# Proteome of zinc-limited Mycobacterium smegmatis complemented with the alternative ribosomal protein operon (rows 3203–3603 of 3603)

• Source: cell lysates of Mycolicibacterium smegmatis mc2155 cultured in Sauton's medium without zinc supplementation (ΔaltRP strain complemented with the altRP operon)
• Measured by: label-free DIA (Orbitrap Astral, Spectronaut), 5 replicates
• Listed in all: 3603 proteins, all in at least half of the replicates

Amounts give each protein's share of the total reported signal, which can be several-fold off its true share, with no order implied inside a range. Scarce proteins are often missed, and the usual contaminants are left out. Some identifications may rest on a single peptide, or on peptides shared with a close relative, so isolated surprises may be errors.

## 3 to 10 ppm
symbol	protein id	protein name
anmK	A0QNW7	Anhydro-N-acetylmuramic acid kinase
atpB	A0R206	ATP synthase subunit a
clgR	A0QVU1	Transcriptional regulator ClgR
cobS	A0R065	Adenosylcobinamide-GDP ribazoletransferase
corA	A0R2B8	Magnesium transport protein CorA
derI1	A0QXE5	D-erythrulose-4-phosphate isomerase 1
dnaE2	A0QSX1	Error-prone DNA polymerase
edd	A0QP89	Phosphogluconate dehydratase
ethR	A0R666	HTH-type transcriptional regulator EthR
fpg	A0QV21	Formamidopyrimidine-DNA glycosylase
gap	Q3L890	Peptidoglycolipid exporter Gap
kstR2	A0R4Z6	HTH-type transcriptional repressor KstR2
ku	A0R3S7	Non-homologous end joining protein Ku
lysX	A0QYV1	Lysylphosphatidylglycerol biosynthesis bifunctional protein LysX
mazF	A0R0N4	Probable endoribonuclease MazF
moaA	A0R443	GTP 3',8-cyclase
mscL	A0R3I2	Large-conductance mechanosensitive channel
MSMEG_0015	A0QNE6	Ferric enterobactin transport ATP-binding protein FepC
MSMEG_0047	A0QNH7	DUF5642 domain-containing protein
MSMEG_0068	A0QNJ8	Probable conserved transmembrane protein
MSMEG_0070	A0QNK0	Uncharacterized protein
MSMEG_0086	A0QNL4	1-phosphofructokinase
MSMEG_0105	A0QNN3	DNA-binding response regulator, LuxR family protein
MSMEG_0124	A0QNQ3	Transcriptional regulator, GntR family protein
MSMEG_0127	A0QNQ5	Oxidoreductase, zinc-binding dehydrogenase family protein
MSMEG_0132	A0QNR0	ABC transporter permease
MSMEG_0137	A0QNR5	Virulence factor mce family protein
MSMEG_0140	A0QNR8	Probable conserved mce associated membrane protein
MSMEG_0141	A0QNR9	Probable conserved mce associated transmembrane protein
MSMEG_0144	A0QNS3	HNH endonuclease
MSMEG_0171	A0QNU9	Histone deacetylase superfamily protein
MSMEG_0196	A0QNX4	Dehydrogenase
MSMEG_0227	A0QP04	Transcriptional regulator, TetR family protein
MSMEG_0307	A0QP84	Transcriptional regulator, AraC family protein
MSMEG_0309	A0QP86	Aldehyde dehydrogenase family protein
MSMEG_0334	A0QPA9	biotin carboxylase
MSMEG_0385	A0QPG0	Glycosyl transferase
MSMEG_0390	A0QPG5	Acyltransferase
MSMEG_0423	A0QPJ8	Secreted protein
MSMEG_0461	A0QPN6	CinZ protein
MSMEG_0497	A0QPS1	Glycerol dehydratase large subunit
MSMEG_0506	A0QPT0	ABC transporter, permease protein
MSMEG_0511	A0QPT5	Sugar isomerase, AgaS family protein
MSMEG_0542	A0QPW5	Antar domain protein
MSMEG_0565	A0QPY8	Glycosyl transferases group 1
MSMEG_0595	A0QQ18	Glycolate oxidase
MSMEG_0611	A0QQ34	Carboxylic ester hydrolase
MSMEG_0674	A0QQ95	ErfK/YbiS/YcfS/YnhG family protein
MSMEG_0798	A0QQL4	Uncharacterized protein
MSMEG_0817	A0QQN3	LysR-family protein transcriptional regulator
MSMEG_0821	A0QQN6	Glutamyl-tRNA(Gln) amidotransferase subunit A
MSMEG_0860	A0QQS5	CDP-diacylglycerol--serine O-phosphatidyltransferase
MSMEG_0885	A0QQV0	Mce-associated membrane protein
MSMEG_0906	A0QQX1	DNA-binding protein
MSMEG_0941	A0QR06	AP endonuclease, family protein 2
MSMEG_0993	A0QR57	histidine kinase
MSMEG_1023	A0QR84	Integral membrane transporter
MSMEG_1025	A0QR87	TetR-family protein transcriptional regulator
MSMEG_1070	A0QRC8	3-oxoacyl-[acyl-carrier-protein] reductase
MSMEG_1071	A0QRC9	3-oxoacyl-[acyl-carrier-protein] reductase MabA
MSMEG_1169	A0QRM3	Integral membrane transport protein
MSMEG_1180	A0QRN4	N-carbamoyl-L-amino acid hydrolase
MSMEG_1199	A0QRQ3	Integral membrane protein
MSMEG_1200	A0QRQ4	non-specific serine/threonine protein kinase
MSMEG_1217	A0QRS1	ABC-type transport system ATP-binding protein I
MSMEG_1254	A0QRV7	DEAD/DEAH box helicase
MSMEG_1263	A0QRW6	Secreted protein
MSMEG_1295	A0QRZ7	5-hydroxyisourate hydrolase
MSMEG_1311	A0QS13	Oligopeptide transporter, OPT family protein
MSMEG_1334	A0QS36	Metallo-beta-lactamase family protein
MSMEG_1369	A0QS67	LacI-family protein transcriptional regulator
MSMEG_1374	A0QS72	Ribose ABC transporter, periplasmic binding protein
MSMEG_1382	A0QS80	MmpL5 protein
MSMEG_1388	A0QS86	Enoyl-CoA hydratase
MSMEG_1390	A0QS88	Enoyl-CoA hydratase
MSMEG_1394	A0QS92	Probable conserved transmembrane protein
MSMEG_1447	A0QSE2	Transcriptional regulator, MerR family protein
MSMEG_1493	A0QSI7	Sensor histidine kinase
MSMEG_1530	A0QSM4	Integral membrane protein
MSMEG_1532	A0QSM6	Antibiotic biosynthesis monooxygenase
MSMEG_1545	A0QSN9	Ferric siderophore reductase C-terminal domain-containing protein
MSMEG_1563	A0QSQ4	Short-chain dehydrogenase/reductase SDR
MSMEG_1600	A0QSU1	Anti-sigma-D factor RsdA sigma factor binding region domain-containing protein
MSMEG_1660	A0QSZ9	Oxidoreductase, 2-nitropropane dioxygenase family protein
MSMEG_1668	A0QT06	Pyridoxamine 5'-phosphate oxidase family protein
MSMEG_1746	A0QT80	6-hydroxy-D-nicotine oxidase
MSMEG_1838	A0QTH0	Cationic amino acid transporter
MSMEG_1870	A0QTJ8	Putative adhesin Stv domain-containing protein
MSMEG_1885	A0QTL3	2Fe-2S iron-sulfur cluster binding domain protein
MSMEG_1896	A0QTM4	Probable acetyl-CoA acetyltransferase
MSMEG_1962	A0QTU0	Lipoprotein
MSMEG_2006	A0QTY2	2,3-dihydroxybiphenyl 1,2-dioxygenase
MSMEG_2014	A0QTZ0	Molybdenum import ATP-binding protein ModC
MSMEG_2047	A0QU21	Probable enoyl-CoA hydratase
MSMEG_2068	A0QU41	DUF6285 domain-containing protein
MSMEG_2069	A0QU42	Phosphotransferase enzyme family protein
MSMEG_2095	A0QU66	Serine esterase, cutinase family protein
MSMEG_2133	A0QUA3	DUF190 domain-containing protein
MSMEG_2140	A0QUA9	Fic protein family protein
MSMEG_2211	A0QUH6	DNA-binding protein
MSMEG_2370	A0QUX4	DoxX subfamily protein, putative
MSMEG_2380	A0QUY4	Sugar transporter family protein
MSMEG_2411	A0QV13	Conserved integral membrane protein
MSMEG_2446	A0QV48	DUF2237 domain-containing protein
MSMEG_2454	A0QV56	Translation initiation inhibitor
MSMEG_2475	A0QV76	Oxidoreductase YdbC
MSMEG_2507	A0QVA8	IclR-family protein transcriptional regulator
MSMEG_2509	A0QVB0	Mg-chelatase subunits D/I family protein, ComM subfamily protein
MSMEG_2542	A0QVE2	Integral membrane protein DUF6
MSMEG_2572	A0QVH1	Polyketide cyclase
MSMEG_2583	A0QVI2	Transcriptional regulator
MSMEG_2600	A0QVJ9	Regulatory protein
MSMEG_2665	A0QVR4	TPR repeat-containing protein
MSMEG_2680	A0QVS7	Amino acid transporter
MSMEG_2690	A0QVT6	DNA translocase FtsK
MSMEG_2754	A0QVZ7	DUF3039 domain-containing protein
MSMEG_2772	A0QW15	Amino acid permease
MSMEG_2799	A0QW41	Phospho-2-dehydro-3-deoxyheptonate aldolase
MSMEG_2808	A0QW51	Short-chain dehydrogenase/reductase SDR
MSMEG_2847	A0QW79	Bacterial extracellular solute-binding protein, family protein 5
MSMEG_2874	A0QWA6	Uncharacterized protein
MSMEG_2881	A0QWB3	Aldehyde dehydrogenase
MSMEG_2892	A0QWC4	Pigment production hydroxylase
MSMEG_2916	A0QWE7	DNA-binding response regulator, PhoP family protein
MSMEG_2950	A0QWI1	Carbon monoxide dehydrogenase, medium chain
MSMEG_2978	A0QWK9	ABC transporter ATP-binding protein
MSMEG_2979	A0QWL0	ABC transporter ATP-binding protein
MSMEG_3002	A0QWN1	Carboxylic ester hydrolase
MSMEG_3020	A0QWQ0	DUF3097 domain-containing protein
MSMEG_3062	A0QWU0	Membrane protein (DUF2207)
MSMEG_3115	A0QWZ3	Regulatory protein, DeoR
MSMEG_3126	A0QX03	SUF system FeS assembly protein, NifU family protein
MSMEG_3141	A0QX18	Conserved domain protein
MSMEG_3153	A0QX30	Uncharacterized protein
MSMEG_3193	A0QX69	Transcriptional regulator, TetR family protein
MSMEG_3197	A0QX73	Lipase
MSMEG_3328	A0QXJ8	Uncharacterized protein
MSMEG_3365	A0QXN4	Transcriptional regulator, AraC family protein
MSMEG_3378	A0QXP7	Beta-lactamase
MSMEG_3389	A0QXQ7	acetolactate synthase
MSMEG_3410	A0QXS7	Transcriptional regulator, TetR family protein
MSMEG_3426	A0QXU2	Short chain dehydrogenase
MSMEG_3463	A0QXX9	Esterase
MSMEG_3475	A0QXZ1	Uncharacterized protein
MSMEG_3483	A0QXZ9	Mosc domain protein
MSMEG_3488	A0QY04	Transcriptional regulator, AraC family protein
MSMEG_3491	A0QY07	Lipoprotein
MSMEG_3518	A0QY33	VOC domain-containing protein
MSMEG_3520	A0QY35	TetR-family protein transcriptional regulator
MSMEG_3525	A0QY40	Transcriptional regulator, XRE family protein
MSMEG_3526	A0QY41	Carboxymuconolactone decarboxylase-like domain-containing protein
MSMEG_3545	A0QY60	Chitin-binding protein
MSMEG_3563	A0QY78	Drug transporter
MSMEG_3567	A0QY83	Enoyl-CoA hydratase
MSMEG_3613	A0QYC8	Zinc finger CGNR domain-containing protein
MSMEG_3651	A0QYG6	Membrane associated protein
MSMEG_3668	A0QYI3	Dibenzothiophene monooxygenase
MSMEG_3671	A0QYI7	Integral membrane protein
MSMEG_3708	A0QYM1	Catalase-related peroxidase
MSMEG_3718	A0QYN0	DUF1232 domain-containing protein
MSMEG_3761	A0QYR7	Clp protease subunit
MSMEG_3786	A0QYU1	D-amino acid deaminase
MSMEG_3823	A0QYX7	3-oxoacyl-[acyl-carrier-protein] reductase
MSMEG_3838	A0QYZ0	Integral membrane protein
MSMEG_3840	A0QYZ3	LysR-family protein transcriptional regulator
MSMEG_3957	A0QZA8	Conserved 13e12 repeat family protein
MSMEG_3993	A0QZE1	Asp/Glu racemase
MSMEG_4004	A0QZF2	3-oxoacyl-[acyl-carrier-protein] reductase
MSMEG_4022	A0QZH0	TetR-family protein transcriptional regulator
MSMEG_4029	A0QZH7	Zinc finger CGNR domain-containing protein
MSMEG_4033	A0QZI1	TetR-family protein transcriptional regulator
MSMEG_4053	A0QZK1	Transcriptional regulatory protein
MSMEG_4066	A0QZL3	Dipeptidyl aminopeptidase
MSMEG_4082	A0QZM6	Monoxygenase
MSMEG_4101	A0QZP5	ABC-type transporter, substrate binding protein
MSMEG_4136	A0QZS9	dTDP-glucose 4,6-dehydratase
MSMEG_4163	A0QZV5	3-oxoacyl-[acyl-carrier-protein] reductase
MSMEG_4172	A0QZW4	D-ribose-binding periplasmic protein RbsB
MSMEG_4204	A0QZZ4	Catalase
MSMEG_4239	A0R028	LppM protein
MSMEG_4255	A0R044	Peptidase
MSMEG_4297	A0R086	Diacylglycerol O-acyltransferase
MSMEG_4311	A0R099	SURF1-like protein
MSMEG_4336	A0R0C3	DUF3145 domain-containing protein
MSMEG_4344	A0R0D0	Monooxygenase
MSMEG_4381	A0R0G8	Amidase
MSMEG_4393	A0R0I0	Carboxyvinyl-carboxyphosphonate phosphorylmutase
MSMEG_4449	A0R0N5	Transcriptional regulator
MSMEG_4456	A0R0P1	Carboxymuconolactone decarboxylase family protein
MSMEG_4468	A0R0Q3	Bacterial extracellular solute-binding protein UspC
MSMEG_4469	A0R0Q4	Cobalt transport protein
MSMEG_4487	A0R0S1	Ferric uptake regulation protein
MSMEG_4517	A0R0V1	TetR-type transcriptional regulator of sulfur metabolism
MSMEG_4536	A0R0X0	Thioester domain-containing protein
MSMEG_4555	A0R0Y8	LppR protein
MSMEG_4557	A0R0Z1	ABC transporter, ATP-binding protein
MSMEG_4570	A0R101	Circularly permuted ATPgrasp domain-containing protein
MSMEG_4622	A0R147	Transcriptional regulator, TetR family protein
MSMEG_4648	A0R173	DNA-binding protein
MSMEG_4662	A0R187	Deoxyribose-phosphate aldolase superfamily protein
MSMEG_4678	A0R1A0	Mycobacterium membrane protein
MSMEG_4711	A0R1D3	Pyruvate dehydrogenase E1 component subunit beta
MSMEG_4737	A0R1F8	Polysaccharide pyruvyl transferase domain-containing protein
MSMEG_4807	A0R1M5	Amidohydrolase family protein
MSMEG_4879	A0R1U7	Luciferase-like domain-containing protein
MSMEG_4912	A0R1X9	DNA 5'-3' helicase
MSMEG_4925	A0R1Z2	DNA-3-methyladenine glycosylase II
MSMEG_5009	A0R272	ABC transporter
MSMEG_5015	A0R278	Secreted protein
MSMEG_5100	A0R2G2	Pyruvate ferredoxin/flavodoxin oxidoreductase family protein
MSMEG_5105	A0R2G6	DUF4440 domain-containing protein
MSMEG_5144	A0R2K2	Xylosidase/arabinosidase
MSMEG_5145	A0R2K3	Extracellular solute-binding protein, family protein 1
MSMEG_5217	A0R2S5	Uncharacterized protein
MSMEG_5228	A0R2T6	3-beta hydroxysteroid dehydrogenase/isomerase family protein
MSMEG_5264	A0R2X2	GPP34 family phosphoprotein
MSMEG_5271	A0R2X9	Esterase
MSMEG_5298	A0R307	Uncharacterized protein
MSMEG_5395	A0R398	histidine kinase
MSMEG_5420	A0R3C2	Deferrochelatase
MSMEG_5440	A0R3E1	Deoxyribonuclease
MSMEG_5443	A0R3E4	Dehydrogenase
MSMEG_5444	A0R3E5	RNA polymerase sigma-70 factor, TIGR02957 family protein
MSMEG_5490	A0R3J0	Exopolyphosphatase
MSMEG_5509	A0R3K9	Metallo-beta-lactamase domain-containing protein
MSMEG_5519	A0R3L8	Monooxygenase
MSMEG_5591	A0R3T7	Replication protein
MSMEG_5597	A0R3U4	Transcriptional regulator, TetR family protein
MSMEG_5633	A0R3X9	Feruloyl-CoA synthetase
MSMEG_5638	A0R3Y4	Metallo-beta-lactamase family protein
MSMEG_5640	A0R3Y6	Amylo-alpha-1,6-glucosidase
MSMEG_5650	A0R3Z5	AMP-dependent synthetase and ligase
MSMEG_5652	A0R3Z7	Alpha/beta hydrolase fold
MSMEG_5708	A0R453	DUF2510 domain-containing protein
MSMEG_5716	A0R460	SnoaL-like domain-containing protein
MSMEG_5718	A0R463	Transcriptional regulator, TetR family protein
MSMEG_5724	A0R469	Bacterial regulatory protein, MarR family protein
MSMEG_5761	A0R4A2	Cupin domain protein
MSMEG_5774	A0R4B5	tRNA-dihydrouridine synthase
MSMEG_5799	A0R4D9	Nucleoside-diphosphate-sugar epimerase
MSMEG_5803	A0R4E3	Uncharacterized protein
MSMEG_5809	A0R4E9	Lipoprotein YaeC, putative
MSMEG_5821	A0R4G2	Caax amino protease family protein
MSMEG_5842	A0R4I1	Transmembrane protein
MSMEG_5863	A0R4K2	Cytochrome P450 51
MSMEG_5904	A0R4P2	Ferredoxin
MSMEG_5910	A0R4P9	Quinone binding protein
MSMEG_5933	A0R4S1	ArsR family transcriptional regulator
MSMEG_5964	A0R4V2	Glycosyl transferase, group 1, putative
MSMEG_6028	A0R514	Transcriptional regulator, LysR family protein
MSMEG_6041	A0R527	Acyl-CoA dehydrogenase
MSMEG_6138	A0R5C1	Aminopeptidase N
MSMEG_6143	A0R5C6	Transmembrane protein
MSMEG_6221	A0R5K2	Integral membrane protein
MSMEG_6222	A0R5K3	Integral membrane protein
MSMEG_6243	A0R5M4	Response regulator receiver domain protein
MSMEG_6264	A0R5P5	Oxidoreductase
MSMEG_6281	A0R5R2	N-acetylmuramoyl-L-alanine amidase
MSMEG_6310	A0R5U0	4-hydroxybutyrate coenzyme A transferase
MSMEG_6341	A0R5X0	6-phosphogluconate dehydrogenase, NAD-binding
MSMEG_6361	A0R5Y7	Transcriptional regulator, MarR family protein
MSMEG_6378	A0R603	Senescence marker protein-30
MSMEG_6411	A0R636	Uncharacterized protein
MSMEG_6421	A0R646	Transcriptional regulator
MSMEG_6424	A0R649	Probable conserved transmembrane protein
MSMEG_6430	A0R655	Uncharacterized protein
MSMEG_6451	A0R676	Transcriptional regulator, ArsR family protein
MSMEG_6453	A0R677	Sulfate permease
MSMEG_6497	A0R6C2	Peptidase C39-like domain-containing protein
MSMEG_6500	A0R6C5	Transmembrane protein
MSMEG_6504	A0R6C8	Uncharacterized protein
MSMEG_6524	A0R6E9	ABC Polyamine/Opine/Phosphonate transporter, periplasmic ligand binding protein
MSMEG_6535	A0R6G0	Translation elongation factor EF-G
MSMEG_6540	A0R6G4	Virulence factor Mce family protein
MSMEG_6588	A0R6L1	Fumarylacetoacetate
MSMEG_6590	A0R6L4	SnoaL-like domain-containing protein
MSMEG_6591	A0R6L6	Aminotransferase, class V family protein
MSMEG_6614	A0R6N7	Integral membrane protein
MSMEG_6626	A0R6P7	3-oxoacyl-[acyl-carrier-protein] reductase MabA
MSMEG_6700	A0R6X0	Regulatory protein
MSMEG_6710	A0R6Y0	Hydrolase, alpha/beta fold family protein
MSMEG_6768	A0R738	Halogenase
MSMEG_6843	A0R7A9	NAD-dependent epimerase/dehydratase
MSMEG_6849	A0R7B5	LysR-family protein transcriptional regulator
MSMEG_6857	A0R7C3	Transcription regulator
MSMEG_6877	A0R7E1	Branched-chain amino acid transport system ATP-binding protein
MSMEG_6881	A0R7E5	Transcriptional regulator, GntR family protein
MSMEG_6901	A0R7G3	DUF5318 domain-containing protein
MSMEG_6920	A0R7H7	Transmembrane protein
nhaA	A0QW18	Na(+)/H(+) antiporter NhaA
pcaD	A0QTM5	3-oxoadipate enol-lactonase
pks5	A0R1E8	Mycocerosic acid synthase-like polyketide synthase
pstA	A0R4C1	Phosphate transport system permease protein PstA
rbsR	A0R768	Ribose operon repressor
rpsZ	A0QSG2	Small ribosomal subunit protein uS14B
rseA	A0R2D3	Anti-sigma-E factor RseA
rshA	A0QTP3	Anti-sigma factor RshA
soxR	A0R3F1	Redox-sensitive transcriptional activator SoxR
stf0	A0QQ53	Trehalose 2-sulfotransferase
uppP	A0QZY5	Undecaprenyl-diphosphatase

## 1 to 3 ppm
gene name	accession	description
catA	A0QTN9	Catechol 1,2-dioxygenase
fluC	A0QUA5	Fluoride-specific ion channel FluC
hypD	A0QUN9	Hydrogenase expression/formation protein HypD
MSMEG_0019	A0QNF1	Amino acid adenylation
MSMEG_0027	A0QNF9	Membrane associated protein
MSMEG_0090	A0QNL8	Integral membrane bound transporter domain-containing protein
MSMEG_0139	A0QNR7	Mce-family protein mce1f
MSMEG_0452	A0QPM7	Inner membrane permease YgbN
MSMEG_0459	A0QPN4	Two-component system response regulator
MSMEG_0496	A0QPS0	Coenzyme B12-dependent glycerol dehydrogenase small subunit
MSMEG_0515	A0QPT9	Probable sugar transporter sugar binding lipoprotein
MSMEG_0524	A0QPU7	Short chain dehydrogenase
MSMEG_0537	A0QPW0	DUF5313 domain-containing protein
MSMEG_0557	A0QPY0	Uncharacterized protein
MSMEG_0652	A0QQ74	Integral membrane protein
MSMEG_0691	A0QQB1	Transcriptional regulatory protein
MSMEG_0815	A0QQN0	Transcriptional regulator, TetR family protein
MSMEG_0864	A0QQS9	Bacterial membrane flanked domain family protein
MSMEG_1101	A0QRF8	Uncharacterized protein
MSMEG_1178	A0QRN2	Transcriptional regulator
MSMEG_1211	A0QRR5	Fatty acid desaturase
MSMEG_1261	A0QRW4	Uncharacterized protein
MSMEG_1281	A0QRY3	ATP-dependent exonuclease SbcCD, C subunit-like protein
MSMEG_1396	A0QS94	LprB protein
MSMEG_1477	A0QSH1	Major facilitator superfamily protein
MSMEG_1540	A0QSN4	ATP-dependent RNA helicase
MSMEG_1596	A0QST7	Transcriptional regulator
MSMEG_1679	A0QT17	Peptidase M20 domain-containing protein 2
MSMEG_1712	A0QT50	ABC transporter periplasmic-binding protein YtfQ
MSMEG_1775	A0QTA9	Cytochrome P450 monooxygenase
MSMEG_1799	A0QTD3	Transcriptional regulator
MSMEG_1960	A0QTT8	WXG100 family type VII secretion target
MSMEG_2011	A0QTY7	Transcriptional regulator, LacI family protein
MSMEG_2043	A0QU16	Transcriptional regulator, TetR family protein
MSMEG_2048	A0QU20	Alcohol dehydrogenase
MSMEG_2107	A0QU76	DUF4185 domain-containing protein
MSMEG_2191	A0QUF7	Acyl-CoA dehydrogenase family protein
MSMEG_2261	A0QUM5	DUF1641 domain-containing protein
MSMEG_2347	A0QUV3	Phytoene dehydrogenase
MSMEG_2459	A0QV61	Transporter ATPase
MSMEG_2531	A0QVD0	GntR family protein transcriptional regulator
MSMEG_2552	A0QVF1	Aldehyde dehydrogenase (NAD) family protein
MSMEG_2576	A0QVH5	Deoxyribodipyrimidine photo-lyase
MSMEG_2589	A0QVI8	DUF2000 domain-containing protein
MSMEG_2650	A0QVP9	Dibenzothiophene monooxygenase
MSMEG_2657	A0QVQ6	Peptidase, M16 family protein
MSMEG_2805	A0QW49	ISMsm5, transposase
MSMEG_2841	A0QW73	Monooxygenase
MSMEG_2880	A0QWB2	Enoyl-CoA hydratase
MSMEG_2909	A0QWE0	Starvation-sensing protein RspA
MSMEG_2918	A0QWE9	3-oxoacyl-[acyl-carrier-protein] reductase MabA
MSMEG_2951	A0QWI2	[2Fe-2S] binding domain protein
MSMEG_3343	A0QXL2	Uncharacterized protein
MSMEG_3408	A0QXS5	Zinc finger CGNR domain-containing protein
MSMEG_3423	A0QXT9	Probable IclR family protein regulator
MSMEG_3436	A0QXV2	Zeta toxin domain-containing protein
MSMEG_3517	A0QY32	HAD-superfamily protein subfamily protein IB hydrolase
MSMEG_3536	A0QY51	Sugar transport protein
MSMEG_3941	A0QZ92	GAF family protein
MSMEG_4076	A0QZM1	Butyryl-CoA dehydrogenase
MSMEG_4339	A0R0C6	Tetratricopeptide repeat family protein
MSMEG_4357	A0R0E4	ABC transporter, ATP-binding protein
MSMEG_4431	A0R0L8	Regulatory protein
MSMEG_4510	A0R0U4	Peptide synthetase mbtf
MSMEG_4550	A0R0Y3	Transposase
MSMEG_4661	A0R185	Sugar kinase, ribokinase family protein
MSMEG_4770	A0R1I9	Twin-arginine translocation pathway signal
MSMEG_4771	A0R1J0	VirB8 protein
MSMEG_4773	A0R1J2	Amidohydrolase family protein
MSMEG_4894	A0R1W2	DUF4333 domain-containing protein
MSMEG_4989	A0R252	histidine kinase
MSMEG_5008	A0R271	ABC transporter, ATP-binding protein
MSMEG_5143	A0R2K1	HTH-type transcriptional regulator DegA
MSMEG_5205	A0R2R4	O-acyltransferase WSD1 C-terminal domain-containing protein
MSMEG_5208	A0R2R6	Mce protein
MSMEG_5237	A0R2U4	AI-2E family transporter
MSMEG_5304	A0R312	histidine kinase
MSMEG_5416	A0R3B9	LpqU protein
MSMEG_5468	A0R3G8	Transmembrane protein
MSMEG_5527	A0R3M6	Transmembrane protein
MSMEG_5567	A0R3R4	Transcriptional regulator, TetR family protein
MSMEG_5569	A0R3R6	Clavaldehyde dehydrogenase
MSMEG_5575	A0R3S2	Repressor
MSMEG_5811	A0R4F1	Transcriptional regulator, TetR family protein
MSMEG_5895	A0R4N3	Virulence factor mce family protein
MSMEG_6040	A0R526	Secreted protein
MSMEG_6132	A0R5B5	glucarate dehydratase
MSMEG_6228	A0R5K9	Uncharacterized protein
MSMEG_6272	A0R5Q3	NAD-glutamate dehydrogenase
MSMEG_6336	A0R5W5	Lipopolysaccharide assembly protein A domain-containing protein
MSMEG_6492	A0R6B7	GAF domain protein, putative
MSMEG_6563	A0R6I7	Dihydrokaempferol 4-reductase
MSMEG_6610	A0R6N4	DUF58 domain-containing protein
MSMEG_6737	A0R707	Membrane protein
MSMEG_6793	A0R763	Uncharacterized protein
MSMEG_6852	A0R7B7	Carboxylesterase/lipase
MSMEG_6876	A0R7E0	Branched chain amino acid transport ATP-binding protein
secBL	A0QUB2	SecB-like chaperone SmegB

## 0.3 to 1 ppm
gene	accession	protein
MSMEG_2742	A0QVY7	DNA-damage-inducible protein
MSMEG_4006	A0QZF4	Transcriptional regulator, CdaR, putative
MSMEG_4383	A0R0H0	MmpL5 protein